PTPN5, Tyrosine-protein phosphatase non-receptor type 5 in Homo sapiens

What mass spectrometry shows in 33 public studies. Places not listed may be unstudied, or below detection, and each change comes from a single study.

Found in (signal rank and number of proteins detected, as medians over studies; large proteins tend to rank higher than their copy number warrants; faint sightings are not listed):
  substantia nigra | no. 960 of 4800 (3 studies, 500 to 2600)
  prefrontal cortex | no. 2300 of 8500 (1 study)
  temporal cortex | no. 2100 of 4800 (2 studies, 1700 to 2600)
  iPSC-derived neurons | no. 2600 of 6900 (3 studies, 2100 to 3900)
  white matter | no. 2700 of 6900 (1 study)
  dentate gyrus | no. 2300 of 4900 (1 study)
  entorhinal cortex | no. 2600 of 4800 (1 study)
  perirhinal cortex | no. 2700 of 4900 (1 study)
  parietal cortex | no. 2500 of 3700 (1 study)
  CA1 region of hippocampus | no. 3000 of 5300 (1 study)
  occipital cortex | no. 2600 of 3800 (1 study)
  cerebral cortex | no. 3400 of 5600 (3 studies, 3100 to 4100)
  hippocampus | no. 3300 of 5300 (1 study)
  frontal cortex | no. 3300 of 5100 (2 studies, 1900 to 4800)
  hippocampal graft (Homo sapiens with Mus musculus) | no. 4300 of 7600 (1 study)
  induced neurons | no. 4700 of 8000 (2 studies, 4100 to 5200)
  induced pluripotent stem cells | no. 4700 of 8000 (1 study)
  hESC-derived organoids | no. 4500 of 7200 (1 study)
  iPSC-derived midbrain dopaminergic neurons | no. 4700 of 6800 (2 studies, 4400 to 5000)
  cerebral organoids | no. 5100 of 7800 (1 study)
  iPSC-derived dopaminergic neurons | no. 5500 of 8800 (1 study)

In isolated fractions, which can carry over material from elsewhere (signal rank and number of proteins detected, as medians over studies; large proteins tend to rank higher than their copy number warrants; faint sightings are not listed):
  angular gyrus, sarkosyl-insoluble fraction | no. 1200 of 7500 (1 study)

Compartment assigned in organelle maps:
  endoplasmic reticulum | iNeurons

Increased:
  cortical organoids (IDMA medium) vs undifferentiated iPSCs [10-week cortical organoids differentiated from human induced pluripotent stem cells vs human induced pluripotent stem cells (UCLiOO017-A-1 line)]: quantified only in IDMA organoid (n=3)
  cortical organoids (BrainPhys medium) vs undifferentiated iPSCs [10-week cortical organoids differentiated from human induced pluripotent stem cells vs human induced pluripotent stem cells (UCLiOO017-A-1 line)]: quantified only in BrainPhys organoid (n=3)
  Ngn2-induced neurons (18 days) vs hiPSCs [human hiPSC-derived Ngn2-induced neurons vs human hiPSCs]: 5.7× (n=2)
  day 7 of neuronal differentiation vs undifferentiated iPSCs [human KOLF2.1J iPSCs differentiated into neurons in culture]: 2.3× (n=5)
  day 10 of neuronal differentiation vs undifferentiated iPSCs [human KOLF2.1J iPSCs differentiated into neurons in culture]: 3.2× (n=5)
  day 14 of neuronal differentiation vs undifferentiated iPSCs [human KOLF2.1J iPSCs differentiated into neurons in culture]: 5.3× (n=5)
  day 21 of neuronal differentiation vs undifferentiated iPSCs [human KOLF2.1J iPSCs differentiated into neurons in culture]: 6.2× (n=5)
  day 28 of neuronal differentiation vs undifferentiated iPSCs [human KOLF2.1J iPSCs differentiated into neurons in culture]: 6.7× (n=5)
  day 7 of differentiation vs day 0 iPSCs [human Ff-I01 iPSCs differentiated into hepatocyte-like cells in 2D culture]: 4.5× (n=3)
  day 9 of differentiation vs day 0 iPSCs [human Ff-I01 iPSCs differentiated into hepatocyte-like cells in 2D culture]: 7.9× (n=3)
  day 11 of differentiation vs day 0 iPSCs [human Ff-I01 iPSCs differentiated into hepatocyte-like cells in 2D culture]: 7.3× (n=3)
  day 13 of differentiation vs day 0 iPSCs [human Ff-I01 iPSCs differentiated into hepatocyte-like cells in 2D culture]: 4.3× (n=3)
  day 90 vs day 60 [intact dorsal forebrain-enriched telencephalic organoids grown from human H9 embryonic stem cells]: 1.4× (n=3)

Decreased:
  iPSC 201B7 vs parental dermal fibroblasts [human induced pluripotent stem cells 201B7 vs human dermal fibroblasts HDF1388 in culture]: 9.7× (n=3)
  semantic dementia vs non-demented controls [laser-microdissected grey matter of temporal cortex from human post-mortem brain]: 1.7× (n=22)
  early-onset Alzheimer's disease vs age-matched cognitively unimpaired younger controls [post-mortem middle temporal lobe grey matter from human donors]: 1.6× (n=11)